Title: Ionic metabolites in small intestinal (ileal) contents of wild-type C57BL/6 mice

Luminal contents were squeezed from the ileal half of the small intestine of 8-week-old male C57BL/6 mice. The mice were delivered by caesarean section and raised by foster mothers carrying a defined, strain-selected gut microbiota. Water-soluble, charged metabolites were extracted and measured by capillary electrophoresis time-of-flight mass spectrometry. These wild-type animals serve as the reference for mice lacking D-amino acid oxidase, the enzyme the intestine uses to break down bacterial D-amino acids, and the method used here does not tell D- and L-forms apart.

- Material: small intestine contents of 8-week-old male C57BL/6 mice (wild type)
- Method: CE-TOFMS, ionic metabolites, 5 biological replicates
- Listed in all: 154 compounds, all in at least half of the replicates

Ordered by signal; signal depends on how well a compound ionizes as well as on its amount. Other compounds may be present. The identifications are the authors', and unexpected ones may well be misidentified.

rank	name
1	Leucine
2	Glutamic acid
3	Urea
4	Isoleucine
5	Valine
6	Alanine
7	Taurine
8	Lysine
9	Phenylalanine
10	Glycine
11	Glycerol
12	Proline
13	Aspartic acid
14	Serine
15	Threonine
16	Arginine
17	Tyrosine
18	Choline
19	Glutamine
20	Tryptophan
21	Methionine
22	Asparagine
23	Histidine
24	Creatine
25	Citrulline
26	Lactic acid
27	Ornithine
28	Succinic acid
29	S-Sulfocysteine
30	Malic acid
31	Spermidine
32	Betaine
33	N-Acetyllysine
34	Ethanolamine
35	Allantoin
36	Creatinine
37	Inosine
38	Hypoxanthine
39	Glu-Glu
40	Xanthine
41	Deoxyguanosine
42	Glutathione
43	Putrescine
44	Ser-Glu
45	Gluconolactone
46	Uric acid
47	Urocanic acid
48	Glucuronic acid or Galacturonic acid
49	Cysteine
50	Cytidine
51	Gluconic acid
52	GABA
53	Gly-Gly
54	Carnitine
55	Deoxycytidine
56	Isethionic acid
57	Propionic acid
58	1-Methyl-4-imidazoleacetic acid
59	Methionine sulfoxide
60	Cytosine
61	Citric acid
62	Guanosine
63	Indoxyl sulfate
64	Glutathione disulfide
65	N-Acetylornithine
66	N-Acetylputrescine
67	Phosphorylcholine
68	Pantothenic acid
69	N-Acetylserine
70	Ophthalmic acid
71	Nicotinic acid
72	Glyceric acid
73	Nicotinamide
74	Uridine
75	Thymidine
76	Isobutyric acid or Butyric acid
77	N8-Acetylspermidine
78	Tyr-Glu
79	5-Oxoproline
80	Carboxymethyllysine
81	Sarcosine
82	dTMP
83	O-Acetylcarnitine
84	Gly-Asp
85	Hypotaurine
86	Glycerophosphocholine
87	Stachydrine
88	Glucaric acid
89	His-Glu
90	Threonic acid
91	Cystine
92	gamma-Glu-Val-Gly
93	Thiazolidine-4-carboxylic acid
94	N-Acetylneuraminic acid
95	dCMP
96	N6,N6,N6-Trimethyllysine
97	Thr-Asp
98	Diethanolamine
99	gamma-Glutamylcysteine
100	N-Acetylhistidine
101	Hydroxyproline
102	7-Methylguanine
103	CMP
104	Betaine aldehyde
105	Mucic acid
106	N-Acetylalanine
107	Cysteine-glutathione disulfide
108	2,6-Diaminopimelic acid
109	N6-Methyladenine
110	N-Acetylmethionine
111	beta-Alanyl-lysine
112	gamma-Butyrobetaine
113	N1,N8-Diacetylspermidine
114	Trimethylamine N-oxide
115	Thiamine
116	S-Adenosylmethionine
117	NMN
118	dAMP
119	3-Methylguanine
120	Cysteinylglycine
121	N-Glycolylneuraminic acid
122	4-Pyridoxic acid
123	Arg-Glu
124	Argininosuccinic acid
125	4-Methyl-2-oxovaleric acid or 3-Methyl-2-oxovaleric acid
126	N-Acetylglutamic acid
127	Glycerol 3-phosphate
128	AMP
129	beta-Alanine
130	UMP
131	Guanine
132	Adenine
133	Quinic acid
134	Ethyl glucuronide
135	ADMA
136	S-Methylmethionine
137	Spermine
138	1-Methylhistidine or 3-Methylhistidine
139	Allantoic acid
140	Phosphoethanolamine
141	5-Hydroxylysine
142	N-Acetylglycine
143	N-Acetylmuramic acid
144	N-Acetylaspartic acid
145	N-Acetylglucosamine 1-phosphate
146	Dihydrobiopterin
147	N-Acetylglutamine
148	myo-Inositol 2-phosphate
149	N-Formylmethionine
150	Azelaic acid
151	4-(beta-Acetylaminoethyl)imidazole
152	Adenosine
153	3-Ureidopropionic acid
154	Xanthurenic acid

Free amino acids dominate, led by the branched-chain amino acids leucine, isoleucine and valine together with glutamate, which fits digesting dietary protein in the small intestine. Urea and taurine also rank high, and taurine likely comes in part from the breakdown of bile acid conjugates. Bacterial products such as 2,6-diaminopimelic acid and N-acetylmuramic acid are detected at lower levels.